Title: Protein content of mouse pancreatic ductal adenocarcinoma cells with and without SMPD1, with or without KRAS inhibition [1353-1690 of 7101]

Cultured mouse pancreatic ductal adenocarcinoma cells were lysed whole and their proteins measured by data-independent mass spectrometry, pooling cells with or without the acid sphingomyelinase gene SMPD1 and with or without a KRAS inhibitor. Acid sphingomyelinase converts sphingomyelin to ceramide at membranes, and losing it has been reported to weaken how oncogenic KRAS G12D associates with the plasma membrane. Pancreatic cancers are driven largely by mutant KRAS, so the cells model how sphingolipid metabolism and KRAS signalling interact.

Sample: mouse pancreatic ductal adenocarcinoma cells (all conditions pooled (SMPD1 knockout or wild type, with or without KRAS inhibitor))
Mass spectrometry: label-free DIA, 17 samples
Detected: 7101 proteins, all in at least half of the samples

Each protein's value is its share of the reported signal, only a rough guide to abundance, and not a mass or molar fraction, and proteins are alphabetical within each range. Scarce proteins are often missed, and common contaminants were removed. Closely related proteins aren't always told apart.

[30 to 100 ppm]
Abcb1a, ATP-dependent translocase ABCB1 [P21447]
Abhd10, Palmitoyl-protein thioesterase ABHD10, mitochondrial [Q6PE15]
Abhd11, sn-1-specific diacylglycerol lipase ABHD11 [Q8K4F5]
Abhd14b, Isoform of Q8VCR7, Abhydrolase domain containing 14b [E9QN99]
Acadvl, Very long-chain specific acyl-CoA dehydrogenase, mitochondrial [P50544]
Acot9, Acyl-coenzyme A thioesterase 9, mitochondrial [Q9R0X4]
Adss2, Adenylosuccinate synthetase isozyme 2 [P46664]
Akap8, A-kinase anchor protein 8 [Q9DBR0]
Aldh3a2, Aldehyde dehydrogenase family 3 member A2 [P47740]
Ankh, Mineralization regulator ANKH [Q9JHZ2]
Ano6, Anoctamin-6 [Q6P9J9]
Anxa11, Annexin A11 [P97384]
Ap2a2, AP-2 complex subunit alpha-2 [P17427]
Apeh, Acylamino-acid-releasing enzyme [Q8R146]
Apex1, DNA repair nuclease/redox regulator APEX1 [P28352]
Api5, Apoptosis inhibitor 5 [O35841]
Apoo, MICOS complex subunit Mic26 [Q9DCZ4]
Apool, MICOS complex subunit Mic27 [Q78IK4]
Arcn1, Coatomer subunit delta [Q5XJY5]
Arhgef1, Rho guanine nucleotide exchange factor 1 [Q61210]
Asl, Argininosuccinate lyase [Q91YI0]
Atf1, Cyclic AMP-dependent transcription factor ATF-1 [P81269]
Atp6ap2, Renin receptor [Q9CYN9]
Atp6v0d1, V-type proton ATPase subunit d 1 [P51863]
Atp6v1f, V-type proton ATPase subunit F [Q9D1K2]
Atxn10, Ataxin-10 [P28658]
Atxn7l3b, Ataxin-7-like protein 3B [Q3UD01]
Bag6, Large proline-rich protein BAG6 [Q9Z1R2]
Bclaf1, Isoform of Q8K019, BCL2-associated transcription factor 1 [F8WI22]
Bid, BH3-interacting domain death agonist [P70444]
Blvra, Biliverdin reductase A [Q9CY64]
Bub3, Mitotic checkpoint protein BUB3 [Q9WVA3]
Bzw1, eIF5-mimic protein 2 [Q9CQC6]
Bzw2, eIF5-mimic protein 1 [Q91VK1]
Capn1, Calpain-1 catalytic subunit [O35350]
Carmil1, F-actin-uncapping protein LRRC16A [Q6EDY6]
Cars1, Cysteine--tRNA ligase, cytoplasmic [Q9ER72]
Cd47, Isoform of Q61735, Leukocyte surface antigen CD47 [A0A2R8W6P0]
Cdk4, Cyclin-dependent kinase 4 [P30285]
Cdkn1b, Cyclin-dependent kinase inhibitor 1B [P46414]
Cdkn2b, Cyclin-dependent kinase 4 inhibitor B [P55271]
Celf1, CUGBP Elav-like family member 1 [P28659]
Cep170, Centrosomal protein of 170 kDa [Q6A065]
Cfdp1, Craniofacial development protein 1 [O88271]
Cherp, Calcium homeostasis endoplasmic reticulum protein [Q8CGZ0]
Chordc1, Cysteine and histidine-rich domain-containing protein 1 [Q9D1P4]
Chp1, Calcineurin B homologous protein 1 [P61022]
Clint1, Isoform of Q99KN9, Clathrin interactor 1 [Q5SUH6]
Cmc2, COX assembly mitochondrial protein 2 homolog [Q8K199]
Cnpy4, Protein canopy homolog 4 [Q8BQ47]
Copb2, Coatomer subunit beta' [O55029]
Cope, Coatomer subunit epsilon [O89079]
Copg1, Coatomer subunit gamma-1 [Q9QZE5]
Cops2, COP9 signalosome complex subunit 2 [P61202]
Cops5, COP9 signalosome complex subunit 5 [O35864]
Cops8, COP9 signalosome complex subunit 8 [Q8VBV7]
Copz1, Coatomer subunit zeta-1 [P61924]
Cox6a1, Cytochrome c oxidase subunit 6A1, mitochondrial [P43024]
Cpsf4, Isoform of Q8BQZ5, Cleavage and polyadenylation specificity factor subunit 4 [B2LVG5]
Cpsf6, Cleavage and polyadenylation specificity factor subunit 6 [Q6NVF9]
Creb1, Cyclic AMP-responsive element-binding protein 1 [Q01147]
Csrp1, Cysteine and glycine-rich protein 1 [P97315]
Ctps1, CTP synthase 1 [P70698]
Cwc15, Spliceosome-associated protein CWC15 homolog [Q9JHS9]
Cyfip1, Cytoplasmic FMR1-interacting protein 1 [Q7TMB8]
Dbnl, Drebrin-like protein [Q62418]
Decr1, 2,4-dienoyl-CoA reductase [(3E)-enoyl-CoA-producing], mitochondrial [Q9CQ62]
Dhrs3, Short-chain dehydrogenase/reductase 3 [O88876]
Dkc1, H/ACA ribonucleoprotein complex subunit DKC1 [Q9ESX5]
Dnpep, Aspartyl aminopeptidase [Q9Z2W0]
Dpp7, Dipeptidyl peptidase 2 [Q9ET22]
Drap1, Dr1-associated corepressor [Q9D6N5]
Ebp, 3-beta-hydroxysteroid-Delta(8),Delta(7)-isomerase [P70245]
Eea1, Early endosome antigen 1 [Q8BL66]
Eef1akmt1, EEF1A lysine methyltransferase 1 [Q9CY45]
Eif2a, Eukaryotic translation initiation factor 2A [Q8BJW6]
Eif3m, Eukaryotic translation initiation factor 3 subunit M [Q99JX4]
Eif4ebp1, Eukaryotic translation initiation factor 4E-binding protein 1 [Q60876]
Emc7, Endoplasmic reticulum membrane protein complex subunit 7 [Q9EP72]
Enpp5, Ectonucleotide pyrophosphatase/phosphodiesterase family member 5 [Q9EQG7]
Erp44, Endoplasmic reticulum resident protein 44 [Q9D1Q6]
Etf1, Eukaryotic peptide chain release factor subunit 1 [Q8BWY3]
F3, Tissue factor [P20352]
Fam32a, Protein FAM32A [Q9CR80]
Fam98b, Protein FAM98B [Q80VD1]
Fermt1, Fermitin family homolog 1 [P59113]
Fhl2, Four and a half LIM domains protein 2 [O70433]
Fhl3, Four and a half LIM domains protein 3 [Q9R059]
Fkbp9, Peptidyl-prolyl cis-trans isomerase FKBP9 [Q9Z247]
Flot1, Flotillin-1 [O08917]
Fubp3, Far upstream element (FUSE) binding protein 3 [A2AJ72]
Fxr2, Isoform of Q9WVR4, FMR1 autosomal homolog 2 [A0A991EKZ2]
G3bp2, Ras GTPase-activating protein-binding protein 2 [P97379]
Gak, Cyclin-G-associated kinase [Q99KY4]
Gba1, Lysosomal acid glucosylceramidase [P17439]
Gcat, 2-amino-3-ketobutyrate coenzyme A ligase, mitochondrial [O88986]
Gdi1, Rab GDP dissociation inhibitor alpha [P50396]
Gemin4, Gem (Nuclear organelle) associated protein 4 [Q6P6L6]
Gfpt1, Glutamine--fructose-6-phosphate aminotransferase [isomerizing] 1 [P47856]
Gga3, ADP-ribosylation factor-binding protein GGA3 [Q8BMI3]
Gmfb, Glia maturation factor beta [Q9CQI3]
Gnai3, Guanine nucleotide-binding protein G(i) subunit alpha-3 [Q9DC51]
Golim4, Isoform of Q8BXA1, Golgi integral membrane protein 4 [D3YVW2]
Gpd1, Glycerol-3-phosphate dehydrogenase [NAD(+)], cytoplasmic [P13707]
Grhpr, Glyoxylate reductase/hydroxypyruvate reductase [Q91Z53]
Grwd1, Glutamate-rich WD repeat-containing protein 1 [Q810D6]
Gsdmd, Gasdermin-D [Q9D8T2]
Gss, Glutathione synthetase [P51855]
Hadha, Trifunctional enzyme subunit alpha, mitochondrial [Q8BMS1]
Hadhb, Trifunctional enzyme subunit beta, mitochondrial [Q99JY0]
Hars1, Histidine--tRNA ligase, cytoplasmic [Q61035]
Hdac1, Histone deacetylase 1 [O09106]
Hdgfl2, Hepatoma-derived growth factor-related protein 2 [Q3UMU9]
Heatr1, HEAT repeat-containing protein 1 [G3X9B1]
Hip1, Huntingtin-interacting protein 1 [Q8VD75]
Hsd17b4, Peroxisomal multifunctional enzyme type 2 [P51660]
Idh3b, Isocitrate dehydrogenase [Q91VA7]
Igbp1, Immunoglobulin-binding protein 1 [Q61249]
Igf2bp3, Insulin-like growth factor 2 mRNA-binding protein 3 [Q9CPN8]
Ik, Protein Red [Q9Z1M8]
Ipo5, Importin-5 [Q8BKC5]
Ist1, IST1 homolog [Q9CX00]
Itga1, Integrin alpha-1 [Q3V3R4]
Itgav, Integrin alpha-V [P43406]
Itpa, Inosine triphosphate pyrophosphatase [Q9D892]
Kdm1a, Lysine-specific histone demethylase 1A [Q6ZQ88]
Kif5b, Kinesin-1 heavy chain [Q61768]
Klrg2, Killer cell lectin-like receptor subfamily G member 2 [Q3UM83]
Kpna2, Importin subunit alpha-1 [P52293]
Kpna4, Isoform of O35343, Karyopherin (importin) alpha 4 [A0A0B4J1E7]
Lad1, Ladinin-1 [P57016]
Lamc1, Isoform of P02468, Laminin, gamma 1 [F8VQJ3]
Lars1, Leucine--tRNA ligase, cytoplasmic [Q8BMJ2]
Lbh, Protein LBH [Q9CX60]
Lgals3bp, Galectin-3-binding protein [Q07797]
Lman1, Protein ERGIC-53 [Q9D0F3]
Lmo7, Isoform of E9PYF4, LIM domain only 7 [F6VG99]
Lrrfip2, Isoform of Q91WK0, Leucine rich repeat (in FLII) interacting protein 2 [A0A0G2JEP4]
Lsm14a, Protein LSM14 homolog A [Q8K2F8]
Lsm2, U6 snRNA-associated Sm-like protein LSm2 [O35900]
Luc7l3, Luc7-like protein 3 [Q5SUF2]
Lyar, Cell growth-regulating nucleolar protein [Q08288]
Lypla2, Acyl-protein thioesterase 2 [Q9WTL7]
Manba, Isoform of Q8K2I4, Beta-mannosidase [A0A0R4J092]
Mapk1, Mitogen-activated protein kinase 1 [P63085]
Mcm4, DNA replication licensing factor MCM4 [P49717]
Med14, Mediator of RNA polymerase II transcription subunit 14 [A2ABV5]
Met, Hepatocyte growth factor receptor [P16056]
Metap2, Methionine aminopeptidase 2 [O08663]
Mfap1a/Mfap1b, Microfibrillar-associated protein 1A [C0HKD8]
Mfge8, Lactadherin [P21956]
Mga, MAX gene-associated protein [A2AWL7]
Mien1, Migration and invasion enhancer 1 [Q9CQ86]
Mix23, Protein MIX23 [Q8R3Q6]
Mlec, Malectin [Q6ZQI3]
Mob1a, MOB kinase activator 1A [Q921Y0]
Mrpl3, Large ribosomal subunit protein uL3m [Q99N95]
Mrpl42, Large ribosomal subunit protein mL42 [Q9CPV3]
Mrpl43, Isoform of Q99N89, Mitochondrial ribosomal protein L43 [Q5RL20]
Mrpl49, Large ribosomal subunit protein mL49 [Q9CQ40]
Mrpl53, Large ribosomal subunit protein mL53 [Q9D1H8]
Mrpl54, Large ribosomal subunit protein mL54 [Q9CPW3]
Mrps16, Small ribosomal subunit protein bS16m [Q9CPX7]
Mrps35, Small ribosomal subunit protein mS35 [Q8BJZ4]
Mrps6, Small ribosomal subunit protein bS6m [P58064]
Mrps7, Small ribosomal subunit protein uS7m [Q80X85]
Msi2, RNA-binding protein Musashi homolog 2 [Q920Q6]
Msln, Mesothelin [Q61468]
Mt-Cyb, Cytochrome b [P00158]
Mtarc2, Mitochondrial amidoxime reducing component 2 [Q922Q1]
Mtrex, Exosome RNA helicase MTR4 [Q9CZU3]
Mvb12a, Multivesicular body subunit 12A [Q78HU3]
Mvk, Isoform of Q9R008, Mevalonate kinase [Q3UEB4]
Myadm, Myeloid-associated differentiation marker [O35682]
Mycbp, c-Myc-binding protein [Q9EQS3]
Myef2, Myelin expression factor 2 [Q8C854]
Myo18a, Unconventional myosin-XVIIIa [Q9JMH9]
Myo5a, Unconventional myosin-Va [Q99104]
Napa, Alpha-soluble NSF attachment protein [Q9DB05]
Ncam1, Neural cell adhesion molecule 1 [P13595]
Ncor2, Isoform of Q9WU42, Nuclear receptor co-repressor 2 [F8VQL9]
Ndufa13, NADH dehydrogenase [ubiquinone] 1 alpha subcomplex subunit 13 [Q9ERS2]
Ndufa5, NADH dehydrogenase [ubiquinone] 1 alpha subcomplex subunit 5 [Q9CPP6]
Ndufa7, NADH dehydrogenase [ubiquinone] 1 alpha subcomplex subunit 7 [Q9Z1P6]
Ndufb1, NADH dehydrogenase [ubiquinone] 1 beta subcomplex subunit 1 [P0DN34]
Ndufb10, NADH dehydrogenase [ubiquinone] 1 beta subcomplex subunit 10 [Q9DCS9]
Ndufb2, NADH dehydrogenase [ubiquinone] 1 beta subcomplex subunit 2, mitochondrial [Q9CPU2]
Ndufb3, NADH dehydrogenase [ubiquinone] 1 beta subcomplex subunit 3 [Q9CQZ6]
Ndufv3, Isoform of Q8BK30, NADH dehydrogenase [ubiquinone] flavoprotein 3, mitochondrial [Q3U422]
Nmt2, Glycylpeptide N-tetradecanoyltransferase 2 [O70311]
Nop10, H/ACA ribonucleoprotein complex subunit 3 [Q9CQS2]
Nsdhl, Sterol-4-alpha-carboxylate 3-dehydrogenase, decarboxylating [Q9R1J0]
Nsf, Vesicle-fusing ATPase [P46460]
Nsun2, RNA cytosine C(5)-methyltransferase NSUN2 [Q1HFZ0]
Nt5c3b, 7-methylguanosine phosphate-specific 5'-nucleotidase [Q3UFY7]
Nudt21, Cleavage and polyadenylation specificity factor subunit 5 [Q9CQF3]
Nup35, Nucleoporin NUP35 [Q8R4R6]
Nup98, Nuclear pore complex protein Nup98-Nup96 [Q6PFD9]
Ociad2, OCIA domain-containing protein 2 [Q9D8W7]
Ogdh, 2-oxoglutarate dehydrogenase complex component E1 [Q60597]
Ormdl2, ORM1-like protein 2 [Q9CQZ0]
Ostc, Oligosaccharyltransferase complex subunit OSTC [Q78XF5]
Oxsr1, Serine/threonine-protein kinase OSR1 [Q6P9R2]
Pard6b, Partitioning defective 6 homolog beta [Q9JK83]
Pbdc1, Protein PBDC1 [Q9D0B6]
Pcsk9, Proprotein convertase subtilisin/kexin type 9 [Q80W65]
Pdhb, Pyruvate dehydrogenase E1 component subunit beta, mitochondrial [Q9D051]
Pea15, Astrocytic phosphoprotein PEA-15 [Q62048]
Pef1, Peflin [Q8BFY6]
Pepd, Xaa-Pro dipeptidase [Q11136]
Pfas, Phosphoribosylformylglycinamidine synthase [Q5SUR0]
Pgm1, Phosphoglucomutase-1 [Q9D0F9]
Pgp, Glycerol-3-phosphate phosphatase [Q8CHP8]
Pitpnb, Phosphatidylinositol transfer protein beta isoform [P53811]
Pitrm1, Presequence protease, mitochondrial [Q8K411]
Plaur, Urokinase plasminogen activator surface receptor [P35456]
Plbd2, Putative phospholipase B-like 2 [Q3TCN2]
Plcg1, 1-phosphatidylinositol 4,5-bisphosphate phosphodiesterase gamma-1 [Q62077]
Plod3, Multifunctional procollagen lysine hydroxylase and glycosyltransferase LH3 [Q9R0E1]
Plpbp, Pyridoxal phosphate homeostasis protein [Q9Z2Y8]
Pnn, Pinin [O35691]
Pom121, Nuclear envelope pore membrane protein POM 121 [Q8K3Z9]
Ppih, Peptidyl-prolyl cis-trans isomerase H [Q9D868]
Ppm1g, Protein phosphatase 1G [Q61074]
Ppp1cc, Serine/threonine-protein phosphatase PP1-gamma catalytic subunit [P63087]
Ppp1r12a, Protein phosphatase 1 regulatory subunit 12A [Q9DBR7]
Ppp2r2a, Serine/threonine-protein phosphatase 2A 55 kDa regulatory subunit B alpha isoform [Q6P1F6]
Ppp3ca, Protein phosphatase 3 catalytic subunit alpha [P63328]
Prrc2a, Protein PRRC2A [Q7TSC1]
Prrc2c, Protein PRRC2C [Q3TLH4]
Psmd5, 26S proteasome non-ATPase regulatory subunit 5 [Q8BJY1]
Psmd9, 26S proteasome non-ATPase regulatory subunit 9 [Q9CR00]
Psmf1, Proteasome inhibitor PI31 subunit [Q8BHL8]
Ptrh2, Peptidyl-tRNA hydrolase 2, mitochondrial [Q8R2Y8]
Puf60, Poly(U)-binding-splicing factor PUF60 [Q3UEB3]
Pura, Transcriptional activator protein Pur-alpha [P42669]
Purb, Transcriptional regulator protein Pur-beta [O35295]
Pym1, Partner of Y14 and mago [Q8CHP5]
Q9D937, Uncharacterized protein C11orf98 homolog
Qars1, Glutamine--tRNA ligase [Q8BML9]
Qki, KH domain-containing RNA-binding protein QKI [Q9QYS9]
Rab27b, Ras-related protein Rab-27B [Q99P58]
Rab8a, Ras-related protein Rab-8A [P55258]
Rap1a, Isoform of P62835, small monomeric GTPase [A0A0G2JE52]
Rbbp6, E3 ubiquitin-protein ligase RBBP6 [P97868]
Rbm14, RNA-binding protein 14 [Q8C2Q3]
Rbx1, E3 ubiquitin-protein ligase RBX1 [P62878]
Rfc1, Replication factor C subunit 1 [P35601]
Rnf13, E3 ubiquitin-protein ligase RNF13 [O54965]
Rnpep, Aminopeptidase B [Q8VCT3]
Rpa2, Replication protein A 32 kDa subunit [Q62193]
Rpl37a, Large ribosomal subunit protein eL43 [P61514]
Rpp30, Ribonuclease P protein subunit p30 [O88796]
Rrp15, RRP15-like protein [Q9CYX7]
Rrs1, Ribosome biogenesis regulatory protein homolog [Q9CYH6]
Sart3, Spliceosome associated factor 3, U4/U6 recycling protein [Q9JLI8]
Sbds, Ribosome maturation protein SBDS [P70122]
Scrib, Protein scribble homolog [Q80U72]
Sdc1, Syndecan-1 [P18828]
Sec22b, Vesicle-trafficking protein SEC22b [O08547]
Sec62, Translocation protein SEC62 [Q8BU14]
Serpinb9b, R86 [Q9DAV6]
Sf3b1, Splicing factor 3B subunit 1 [Q99NB9]
Sf3b6, Splicing factor 3B subunit 6 [P59708]
Sfxn1, Sideroflexin-1 [Q99JR1]
Sgpl1, Sphingosine-1-phosphate lyase 1 [Q8R0X7]
Sh2d4a, SH2 domain-containing protein 4A [Q9D7V1]
Sh3gl1, Endophilin-A2 [Q62419]
Sh3glb2, Endophilin-B2 [Q8R3V5]
Slc6a6, Sodium- and chloride-dependent taurine transporter [O35316]
Smarca5, SWI/SNF-related matrix-associated actin-dependent regulator of chromatin subfamily A member 5 [Q91ZW3]
Smarcc2, SWI/SNF complex subunit SMARCC2 [Q6PDG5]
Smndc1, Survival of motor neuron-related-splicing factor 30 [Q8BGT7]
Smu1, WD40 repeat-containing protein SMU1 [Q3UKJ7]
Snx2, Sorting nexin-2 [Q9CWK8]
Snx3, Sorting nexin-3 [O70492]
Soat1, Sterol O-acyltransferase 1 [Q61263]
Son, Isoform of Q9QX47, Son DNA binding protein [H9KV00]
Spag7, Sperm-associated antigen 7 [Q7TNE3]
Specc1l, Cytospin-A [Q2KN98]
Sppl2a, Signal peptide peptidase-like 2A [Q9JJF9]
Sptlc2, Serine palmitoyltransferase 2 [P97363]
Srp54, Signal recognition particle subunit SRP54 [P14576]
Srrm1, Serine/arginine repetitive matrix protein 1 [Q52KI8]
Srrm2, Serine/arginine repetitive matrix protein 2 [Q8BTI8]
Stam, Signal transducing adapter molecule 1 [P70297]
Stam2, Signal transducing adapter molecule 2 [O88811]
Stard10, Isoform of Q9JMD3, START domain containing 10 [E9PVP0]
Stoml2, Stomatin-like protein 2, mitochondrial [Q99JB2]
Stt3b, Isoform of Q3TDQ1, dolichyl-diphosphooligosaccharide--protein glycotransferase [A0A0R4J0D3]
Supt4h1a/Supt4h1b, Transcription elongation factor SPT4-A [P63271]
Surf4, Surfeit locus protein 4 [Q64310]
Synj2bp, Synaptojanin-2-binding protein [Q9D6K5]
Tax1bp1, Tax1-binding protein 1 homolog [Q3UKC1]
Tbl1xr1, F-box-like/WD repeat-containing protein TBL1XR1 [Q8BHJ5]
Tcerg1, Transcription elongation regulator 1 [Q8CGF7]
Tes, Isoform of P47226, Testin [Q3ULB1]
Tgm2, Protein-glutamine gamma-glutamyltransferase 2 [P21981]
Timm50, Mitochondrial import inner membrane translocase subunit TIM50 [Q9D880]
Timm9, Mitochondrial import inner membrane translocase subunit Tim9 [Q9WV98]
Tinagl1, Tubulointerstitial nephritis antigen-like [Q99JR5]
Tjp1, Isoform of P39447, Tight junction protein 1 [B9EHJ3]
Tmco1, Calcium load-activated calcium channel [Q921L3]
Tmed7, Transmembrane p24 trafficking protein 7 [D3YZZ5]
Tmem106b, Transmembrane protein 106B [Q80X71]
Tmx1, Thioredoxin-related transmembrane protein 1 [Q8VBT0]
Tomm22, Mitochondrial import receptor subunit TOM22 homolog [Q9CPQ3]
Tomm70, Mitochondrial import receptor subunit TOM70 [Q9CZW5]
Tor1aip1, Torsin-1A-interacting protein 1 [Q921T2]
Tor1aip2, Torsin-1A-interacting protein 2 [Q8BYU6]
Tpd52l1, Tumor protein D53 [O54818]
Tpm2, Tropomyosin beta chain [P58774]
Trnt1, CCA tRNA nucleotidyltransferase 1, mitochondrial [Q8K1J6]
Tsn, Translin [Q62348]
Tspan15, Tetraspanin-15 [F7BWT7]
Ttc1, Tetratricopeptide repeat protein 1 [Q91Z38]
Tubb2a, Tubulin beta-2A chain [Q7TMM9]
Txnrd1, Thioredoxin reductase 1, cytoplasmic [Q9JMH6]
Ubap2, Ubiquitin-associated protein 2 [Q91VX2]
Ube2d1, Ubiquitin-conjugating enzyme E2 D1 [P61080]
Ube2g1, Ubiquitin-conjugating enzyme E2 G1 [P62254]
Ube2g2, Ubiquitin-conjugating enzyme E2 G2 [P60605]
Ube2h, Ubiquitin-conjugating enzyme E2 H [P62257]
Ube2v1, Ubiquitin-conjugating enzyme E2 variant 1 [Q9CZY3]
Ube2z, Ubiquitin-conjugating enzyme E2 Z [Q3UE37]
Ubl5, Ubiquitin-like protein 5 [Q9EPV8]
Ubqln4, Ubiquilin-4 [Q99NB8]
Ugp2, UTP--glucose-1-phosphate uridylyltransferase [Q91ZJ5]
Uxt, Protein UXT [Q9WTZ0]
Vcpkmt, Protein N-lysine methyltransferase METTL21D [Q8C436]
Vps28, Vacuolar protein sorting-associated protein 28 homolog [Q9D1C8]
Vps4b, Vacuolar protein sorting-associated protein 4B [P46467]
Vps51, Vacuolar protein sorting-associated protein 51 homolog [Q3UVL4]
Wasf2, Actin-binding protein WASF2 [Q8BH43]
Wbp11, WW domain-binding protein 11 [Q923D5]
Xpo7, Exportin-7 [Q9EPK7]
Xrn1, Isoform of P97789, 5'-3' exoribonuclease 1 [A0A087WQN7]
Zdhhc20, Palmitoyltransferase ZDHHC20 [Q5Y5T1]